## Macaca mulatta TPPP3, Tubulin polymerization-promoting protein family member 3

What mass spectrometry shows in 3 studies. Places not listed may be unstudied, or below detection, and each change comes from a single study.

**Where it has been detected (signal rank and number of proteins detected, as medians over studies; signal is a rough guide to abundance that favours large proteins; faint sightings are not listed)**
dorsolateral prefrontal cortex; no. 510 of 1100 (1 study)
primary visual cortex; no. 660 of 1200 (1 study)
entorhinal cortex; no. 770 of 1300 (1 study)

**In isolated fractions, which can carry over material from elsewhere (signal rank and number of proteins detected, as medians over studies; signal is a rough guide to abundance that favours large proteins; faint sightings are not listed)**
prefrontal cortex, heat-stable fraction; no. 120 of 1200 (1 study)

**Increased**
gestation day 110 vs day 85, in albumin-depleted amniotic fluid from pregnant rhesus macaques: 2.8-fold (n=7)
gestation day 135 vs day 85, in albumin-depleted amniotic fluid from pregnant rhesus macaques: 2.6-fold (n=7)